LOC100777248, Prohibitin in Glycine max

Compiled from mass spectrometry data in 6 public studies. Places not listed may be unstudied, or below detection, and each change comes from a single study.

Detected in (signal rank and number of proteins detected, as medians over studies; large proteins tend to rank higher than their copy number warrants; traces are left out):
• root	rank 980 of 5500 (1 study)
• radicle	rank 830 of 3100 (1 study)
• tofu	rank 850 of 1300 (1 study)
• alternative protein food	rank 1600 of 4300 (1 study)
• seed	rank 1400 of 3500 (1 study)
• leaf	rank 3100 of 7200 (1 study)